# NDUFAF2, NADH dehydrogenase [ubiquinone] 1 alpha subcomplex assembly factor 2 in Homo sapiens (entries 1 to 266 of 800)

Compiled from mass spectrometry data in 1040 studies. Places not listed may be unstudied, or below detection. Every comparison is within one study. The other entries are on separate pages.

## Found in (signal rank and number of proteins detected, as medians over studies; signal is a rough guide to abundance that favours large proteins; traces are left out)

  CuFi-5 cells — no. 88 of 3700 (1 study)
  hepatocyte spheroids — no. 140 of 3100 (1 study)
  intracellular in epithelial cells (Pseudomonas aeruginosa with Homo sapiens) — no. 270 of 4200 (1 study)
  mammary xenograft tumor (Homo sapiens with Mus musculus) — no. 550 of 8100 (1 study)
  PEO1 cells — no. 550 of 6300 (1 study)
  KM12SM cells — no. 580 of 6700 (1 study)
  Ewing sarcoma cells — no. 620 of 7300 (1 study)
  proximal tubular epithelial cells — no. 590 of 6400 (1 study)
  OV231 cells — no. 640 of 7200 (1 study)
  LS174T cells — no. 590 of 6000 (1 study)
  RPMI-8226 cells — no. 540 of 4900 (3 studies, 530 to 660)
  HepaRG cells — no. 400 of 2400 (1 study)
  LP-1 cells — no. 740 of 8100 (1 study)
  osteosarcoma cells — no. 720 of 7100 (1 study)
  pericytes (Homo sapiens with Severe acute respiratory syndrome coronavirus 2) — no. 700 of 6500 (1 study)
  iPSC-derived dopaminergic neurons — no. 840 of 8800 (1 study)
  HD-MB03 cells — no. 600 of 4300 (2 studies, 440 to 760)
  MEG-01 cells — no. 780 of 7300 (2 studies, 440 to 1100)
  KM12C cells — no. 760 of 6800 (1 study)
  MUTZ-3 cells — no. 610 of 4200 (1 study)
  SF188 cells — no. 500 of 2800 (1 study)
  mobilized peripheral blood CD34+ cells — no. 870 of 8300 (1 study)
  occipital artery — no. 630 of 4200 (1 study)
  VL-17A cells — no. 770 of 6100 (1 study)
  pericytes (Homo sapiens with Human immunodeficiency virus 1 with Severe acute respiratory syndrome coronavirus 2) — no. 800 of 6500 (1 study)
  OKF6/TERT1 cells — no. 660 of 4100 (1 study)
  MKN45 cells — no. 510 of 2400 (1 study)
  KMS-34 cells — no. 710 of 4700 (1 study)
  PSN1 cells — no. 1000 of 8900 (1 study)
  N/TERT-1 keratinocytes — no. 900 of 6900 (1 study)
  SK-N-BE(2)-C cells — no. 750 of 4700 (1 study)
  cholangiocytes — no. 970 of 7500 (1 study)
  prefrontal cortex — no. 1100 of 8500 (1 study)
  pancreatic cancer cells — no. 950 of 6300 (3 studies, 780 to 2000)
  KM12L4a cells — no. 910 of 5600 (1 study)
  SK-N-BE(2) cells — no. 980 of 6600 (2 studies, 880 to 1100)
  bone marrow mesenchymal stem cells — no. 1000 of 7100 (1 study)
  brain — no. 880 of 5100 (3 studies, 560 to 3700)
  SK-N-BE(2) cells (Homo sapiens with Human alphaherpesvirus 3) — no. 940 of 5600 (1 study)
  temporal artery — no. 810 of 4200 (1 study)
  gingival epithelial cells — no. 420 of 1100 (1 study)
  BE(2)-C cells — no. 930 of 5400 (2 studies, 490 to 1400)
  intrahepatic cholangiocarcinoma cell lines — no. 660 of 2700 (1 study)
  ME-1 cells — no. 970 of 5800 (1 study)
  SEM cells — no. 1200 of 8100 (1 study)
  A2780 cells — no. 1000 of 6100 (4 studies, 750 to 1800)
  HEK293T cells (Homo sapiens with Human immunodeficiency virus 1) — no. 390 of 890 (1 study)
  BeWo b30 cells — no. 830 of 4000 (1 study)
  RC-K8 cells — no. 1200 of 7800 (1 study)
  HCT-15 cells — no. 1000 of 5900 (2 studies, 420 to 1600)
  H1299 cells — no. 1100 of 7300 (3 studies, 1000 to 1400)
  293T cells (Homo sapiens with Severe acute respiratory syndrome coronavirus 2) — no. 1200 of 7600 (1 study)
  NCI-H292 cells — no. 1000 of 6000 (1 study)
  H441 cells — no. 1200 of 7600 (3 studies, 810 to 1200)
  AML cells — no. 1100 of 6000 (3 studies, 780 to 1800)
  bile duct — no. 950 of 4600 (1 study)
  aortic smooth muscle cells — no. 1000 of 5300 (1 study)
  SW620 cells — no. 1100 of 6500 (5 studies, 1000 to 2100)
  imBMEP-A cells — no. 840 of 3500 (1 study)
  left atrial appendage — no. 660 of 2200 (1 study)
  leukemic stem/progenitor cells — no. 1300 of 7800 (1 study)
  telencephalic organoids — no. 1100 of 5900 (1 study)
  diffuse intrinsic pontine glioma cells — no. 740 of 2600 (1 study)
  RMG-1 cells — no. 740 of 2500 (1 study)
  osteoblasts — no. 1200 of 7100 (1 study)
  AMO-1 cells — no. 920 of 3900 (2 studies, 570 to 1300)
  cancer cell lines — no. 1200 of 6900 (2 studies, 690 to 1800)
  A431 cells — no. 1300 of 7900 (3 studies, 860 to 3000)
  SNU-423 cells — no. 1200 of 6600 (1 study)
  SK-MEL-2 cells — no. 1200 of 6600 (1 study)
  MIA PaCa-2 cells — no. 1100 of 5200 (11 studies, middle half 830 to 1500)
  low-grade serous ovarian carcinoma cell lines — no. 1100 of 5500 (1 study)
  Calu-3 cells — no. 1300 of 7400 (2 studies, 1000 to 1600)
  pericytes — no. 1200 of 6500 (1 study)
  olfactory bulb — no. 810 of 2700 (1 study)
  neuroblastoma cells — no. 830 of 2700 (2 studies, 440 to 1200)
  SNU-C5 cells (Homo sapiens with Escherichia coli) — no. 1500 of 9100 (1 study)
  MM.1S cells — no. 1200 of 5600 (8 studies, middle half 790 to 1800)
  T-REx-293 cells — no. 1300 of 7100 (2 studies, 930 to 1800)
  prostate cancer cells — no. 1500 of 8400 (2 studies, 1200 to 1800)
  soleus muscle — no. 1100 of 4700 (2 studies, 810 to 1400)
  HEK293 Flp-In cells — no. 1500 of 8400 (1 study)
  SNU-C5 cells — no. 1500 of 8000 (1 study)
  neural stem cells — no. 1500 of 8400 (2 studies)
  MEL202 R625G-DEG cells — no. 1500 of 7900 (1 study)
  pancreatic cancer cell lines — no. 980 of 3500 (1 study)
  HMC3 cells — no. 1500 of 8100 (2 studies, 500 to 2500)
  OPM-2 cells — no. 1500 of 8100 (1 study)
  bone marrow plasma cells — no. 1200 of 4900 (2 studies, 1000 to 1400)
  Huh7 cells — no. 1400 of 7300 (10 studies, middle half 1200 to 1600)
  OVCAR-8 cells — no. 1300 of 6000 (3 studies, 940 to 2800)
  SW480 cells — no. 1400 of 6700 (8 studies, middle half 1200 to 1800)
  skeletal muscle fibers — no. 800 of 2100 (2 studies, 520 to 1100)
  neural progenitor cells — no. 1500 of 7300 (3 studies, 1100 to 3400)
  KM12 cells — no. 1300 of 5500 (2 studies, 980 to 1600)
  SUM159PT cells — no. 1300 of 5600 (6 studies, 600 to 3300)
  U-87 MG cells — no. 1500 of 7400 (3 studies, 1300 to 1600)
  brain endothelial cells — no. 1600 of 8500 (1 study)
  MCF10A cells — no. 1300 of 5600 (9 studies, middle half 1000 to 1600)
  JHOC-5 cells — no. 1500 of 6900 (2 studies, 1400 to 1500)
  differentiated neural progenitor cells — no. 1400 of 5900 (1 study)
  umbilical vein endothelial cells — no. 1300 of 5400 (5 studies, 1000 to 3300)
  cultured cancer cells — no. 1600 of 8300 (1 study)
  LNCaP AI cells — no. 1500 of 6700 (1 study)
  colon organoids — no. 1600 of 7500 (1 study)
  liver endothelial cells — no. 1700 of 8400 (1 study)
  JeKo-1 cells — no. 1400 of 5500 (1 study)
  RKO cells — no. 1300 of 5200 (9 studies, middle half 1200 to 1600)
  lung endothelial cells — no. 1700 of 8500 (1 study)
  U937 cells — no. 1300 of 5400 (6 studies, 240 to 2100)
  U1 cells (Homo sapiens with Human immunodeficiency virus 1) — no. 1500 of 6400 (1 study)
  kidney endothelial cells — no. 1700 of 8500 (1 study)
  retinal pigment epithelium — no. 1500 of 7100 (1 study)
  interventricular septum — no. 1400 of 5400 (1 study)
  DKFZ-BT40 cells — no. 1400 of 5600 (1 study)
  Flp-In 293 cells — no. 1600 of 7700 (1 study)
  heart — no. 1200 of 4200 (3 studies, 600 to 1200)
  sperm — no. 1300 of 5000 (5 studies, 860 to 3200)
  Huh7 cells (Homo sapiens with SARS coronavirus) — no. 1500 of 6500 (1 study)
  SK-MEL-28 cells — no. 1600 of 7000 (2 studies, 920 to 2200)
  ChiPS4 cells — no. 1200 of 3900 (1 study)
  gastric cancer cell lines — no. 1600 of 7500 (1 study)
  OVCAR-3 cells — no. 1600 of 7300 (3 studies, 870 to 2500)
  left ventricle — no. 1300 of 5000 (5 studies, 920 to 2700)
  HEK293 cells — no. 1500 of 6400 (41 studies, middle half 1100 to 1900)
  Huh7 cells (Homo sapiens with Severe acute respiratory syndrome coronavirus 2) — no. 1500 of 5900 (2 studies, 1300 to 1600)
  fibroblasts (Homo sapiens with Human betaherpesvirus 5) — no. 1600 of 6900 (1 study)
  anterior lens capsule — no. 1400 of 5500 (1 study)
  Huh1 cells — no. 1500 of 5900 (2 studies, 1300 to 1700)
  NUGC-4 cells — no. 930 of 2300 (1 study)
  right atrium — no. 1400 of 5200 (2 studies, 1200 to 1600)
  astrocytes (Homo sapiens with Human immunodeficiency virus 1 with Severe acute respiratory syndrome coronavirus 2) — no. 1400 of 5600 (1 study)
  Huh7 cells (Homo sapiens with MERS coronavirus) — no. 1600 of 6900 (1 study)
  H460 cells — no. 1300 of 4800 (2 studies, 1000 to 1700)
  K562 cells — no. 1500 of 6100 (21 studies, middle half 1300 to 2200)
  RD cells (Homo sapiens with Enterovirus A71) — no. 990 of 2600 (1 study)
  heart left ventricle — no. 1300 of 4300 (4 studies, 870 to 1700)
  NCI-H1975 cells — no. 1700 of 7900 (1 study)
  prostate tumor orthograft (Homo sapiens with Mus musculus) — no. 1100 of 3000 (1 study)
  RH36 cells — no. 1300 of 4300 (1 study)
  GSC456 glioblastoma stem cells — no. 1600 of 7000 (1 study)
  OV81.2 cells — no. 1700 of 7200 (1 study)
  Calu-3 cells (Homo sapiens with Severe acute respiratory syndrome coronavirus 2) — no. 1700 of 7400 (3 studies, 1000 to 2000)
  induced pluripotent stem cells — no. 1700 of 7300 (18 studies, middle half 1200 to 2200)
  HEK293T cells — no. 1500 of 5500 (40 studies, middle half 1100 to 2200)
  MFM223 and MDA-MB-231 cells — no. 1700 of 6900 (1 study)
  neurons — no. 1500 of 5800 (1 study)
  ES-2 cells — no. 1400 of 4800 (1 study)
  LS180 cells — no. 2100 of 11000 (1 study)
  intestine — no. 930 of 2200 (1 study)
  blood outgrowth endothelial cells — no. 1800 of 8300 (1 study)
  hematopoietic stem cells — no. 1200 of 3500 (1 study)
  cardiac endothelial cells — no. 1900 of 8400 (1 study)
  KG-1 cells — no. 1600 of 6000 (1 study)
  LNCaP cells — no. 1600 of 6300 (5 studies, 830 to 2000)
  hepatocyte-like cells — no. 1200 of 3300 (1 study)
  Panc-1 cells — no. 1600 of 6200 (6 studies, 1300 to 3300)
  HepG2 cells — no. 1600 of 5800 (21 studies, middle half 1100 to 1900)
  QBI-293 cells — no. 1700 of 7000 (1 study)
  DKFZ-BT66 cells — no. 1600 of 5700 (1 study)
  H1975 cells — no. 1100 of 3000 (1 study)
  HAP1 cells — no. 1700 of 7100 (11 studies, middle half 1000 to 2000)
  GP2d cells — no. 1600 of 6200 (1 study)
  SU-DIPGXIII cells — no. 1100 of 2600 (1 study)
  293T cells — no. 1500 of 5400 (2 studies, 1200 to 1900)
  WM239A cells — no. 1800 of 7200 (1 study)
  Flp-In T-REx 293 cells — no. 1900 of 8300 (1 study)
  embryonic stem cells — no. 1800 of 7100 (6 studies, 1300 to 2500)
  Panc 10.05 cells — no. 1600 of 5500 (1 study)
  kidney tubular epithelial cells — no. 2000 of 9200 (1 study)
  NCI-H2030 cells — no. 1700 of 6200 (1 study)
  iPSC-derived neurons — no. 1800 of 6900 (5 studies, 1100 to 2800)
  mesangial cells — no. 1800 of 6800 (1 study)
  endothelial colony forming cells — no. 1900 of 8300 (1 study)
  left atrium — no. 1500 of 5300 (1 study)
  KYSE-270 cells — no. 2000 of 8300 (1 study)
  astrocytes (Homo sapiens with Severe acute respiratory syndrome coronavirus 2) — no. 1600 of 5600 (1 study)
  SNU-387 cells — no. 1700 of 6300 (2 studies, 870 to 2600)
  coronary artery smooth muscle cells — no. 1300 of 3800 (1 study)
  A549 cells — no. 1700 of 6300 (24 studies, middle half 1400 to 2100)
  double-positive cells — no. 1700 of 5800 (1 study)
  iPSC-derived cardiomyocyte differentiation culture — no. 1400 of 4400 (1 study)
  iPSC-derived cardiomyocytes — no. 1700 of 6000 (7 studies, 1200 to 2700)
  HBEC3-KT cells — no. 1500 of 4600 (1 study)
  frontal cortex — no. 1400 of 4100 (3 studies, 750 to 1800)
  DU145 cells — no. 1700 of 6200 (2 studies, 1700 to 1800)
  HBLAK cells — no. 1100 of 2400 (1 study)
  keratinocytes — no. 1400 of 4200 (5 studies, 700 to 1600)
  giant cell tumor of bone cells — no. 1900 of 7000 (1 study)
  cultured adipocytes — no. 1700 of 6000 (1 study)
  liver metastasis — no. 1900 of 7000 (1 study)
  SIG-M5 cells — no. 1700 of 5800 (1 study)
  BT-549 cells — no. 1900 of 7000 (3 studies, 1400 to 2000)
  SW480 and SW620 cells — no. 1400 of 3700 (1 study)
  jejunal enterocytes — no. 1800 of 6200 (1 study)
  WPMY-1 cells — no. 1200 of 3100 (1 study)
  OMM2.5 cells — no. 1300 of 3400 (1 study)
  HGEK-16 gingival keratinocytes (Homo sapiens with Aggregatibacter aphrophilus) — no. 1300 of 3300 (1 study)
  gingival fibroblasts (Homo sapiens with Human alphaherpesvirus 1) — no. 1600 of 5200 (1 study)
  skin tumor — no. 1800 of 6500 (1 study)
  iPSC-derived endothelial cells — no. 1900 of 6700 (1 study)
  aortic endothelial cells — no. 1800 of 6100 (2 studies, 1500 to 2000)
  SGBS preadipocytes — no. 1200 of 2600 (1 study)
  SKM-1 cells — no. 1800 of 6000 (1 study)
  HGEK-16 gingival keratinocytes (Homo sapiens with Aggregatibacter actinomycetemcomitans) — no. 1300 of 3300 (1 study)
  MelJuSo cells — no. 1600 of 5000 (2 studies, 1500 to 1800)
  RERF-LC-KJ cells — no. 1300 of 3300 (1 study)
  KG-1a cells — no. 1800 of 6000 (1 study)
  CD4+ T cells — no. 2000 of 7700 (2 studies, 1300 to 2700)
  HUVEC-CS cells — no. 1800 of 5900 (1 study)
  TEX cells — no. 1900 of 6800 (1 study)
  22Rv1 cells — no. 1700 of 5100 (8 studies, middle half 1200 to 2100)
  SK-HEP-1 cells — no. 1400 of 3600 (1 study)
  iPSC-derived midbrain dopaminergic neurons — no. 1900 of 6800 (2 studies, 1700 to 2100)
  epidermis of skin equivalent — no. 1400 of 3700 (1 study)
  right ventricle myocardium — no. 1200 of 2600 (1 study)
  A375 cells — no. 1800 of 6000 (13 studies, middle half 1700 to 2600)
  colon cancer cells — no. 1800 of 6100 (1 study)
  NB1 cells — no. 2100 of 8300 (2 studies, 1900 to 2400)
  MDA-MB-231 cells — no. 1600 of 4600 (32 studies, middle half 1400 to 1800)
  mesenchymal stem cells — no. 1900 of 6300 (3 studies, 920 to 2200)
  lung adenocarcinoma cells — no. 2000 of 7100 (2 studies, 1100 to 2800)
  C3A cells — no. 1400 of 3400 (1 study)
  SiHa cells (Homo sapiens with Human papillomavirus type 16) — no. 1500 of 3900 (1 study)
  PLB-985 cells — no. 1800 of 5900 (1 study)
  MCF7-TR cells — no. 850 of 1300 (1 study)
  A375R cells — no. 1800 of 5600 (1 study)
  OCI-AML2 cells — no. 1700 of 5200 (2 studies, 1100 to 2300)
  cerebral organoids — no. 2000 of 6800 (5 studies, 1700 to 2800)
  dermal fibroblasts — no. 1800 of 5700 (8 studies, middle half 1300 to 2300)
  colorectal cancer organoids — no. 1900 of 6300 (2 studies, 1100 to 2700)
  NALM-6 cells — no. 2200 of 8100 (1 study)
  iPSC-derived macrophages — no. 2000 of 7200 (2 studies, 1600 to 2400)
  HL-60 cells — no. 1800 of 5700 (3 studies, 1400 to 2500)
  colorectal tumor — no. 1900 of 6100 (3 studies, 1700 to 3000)
  A-498 cells — no. 2100 of 7400 (1 study)
  jejunal enteroids — no. 2000 of 6700 (1 study)
  DAOY cells — no. 1900 of 5900 (2 studies, 1700 to 2000)
  granulosa cells — no. 1500 of 4000 (4 studies, 850 to 2400)
  memory T cells — no. 1800 of 5500 (1 study)
  U251 cells — no. 1800 of 5400 (3 studies, 730 to 3100)
  skeletal muscle — no. 1400 of 3200 (5 studies, 910 to 1800)
  HepAD38 cells — no. 1600 of 4400 (1 study)
  HSMM-C3 cells — no. 1600 of 4100 (1 study)
  LNCaP-abl cells — no. 1100 of 1900 (1 study)
  pancreatic neuroendocrine neoplasm — no. 2000 of 7000 (1 study)
  right atrial appendage — no. 1500 of 3900 (1 study)
  sensorimotor cortex — no. 1400 of 3200 (1 study)
  A549 cells (Homo sapiens with Influenza A virus) — no. 2100 of 7100 (4 studies, 1500 to 2300)
  patient-derived tumoroids — no. 2000 of 6600 (1 study)
  limbal epithelial stem cells — no. 1600 of 4100 (1 study)
  GAMG cells — no. 2000 of 7000 (2 studies, 1600 to 2500)
  iPSC-derived retinal pigment epithelium — no. 2100 of 7600 (1 study)
  T-ALL cells — no. 2100 of 7500 (1 study)
  HEL92.1.7 cells — no. 1900 of 5800 (1 study)
  hepatocytes — no. 1500 of 3700 (6 studies, 170 to 2800)
  amniotic fluid cells — no. 1300 of 2700 (1 study)
  Caco-2 cells (Homo sapiens with Severe acute respiratory syndrome coronavirus 2) — no. 1800 of 5100 (4 studies, 1100 to 2500)
  SW1463 cells — no. 2300 of 8600 (1 study)
  HUVEC — no. 2000 of 6500 (5 studies, 1200 to 2900)
  OE33 cells — no. 1700 of 4600 (2 studies, 1300 to 2100)
  SUIT-2 cells — no. 1200 of 2300 (2 studies, 1100 to 1300)
  HFF-1 cells (Homo sapiens with Human betaherpesvirus 5) — no. 1800 of 5100 (1 study)
  white matter — no. 1700 of 4700 (2 studies, 360 to 3100)
  SU.86.86 cells — no. 2200 of 7900 (1 study)
  KCNR cells — no. 2300 of 8700 (1 study)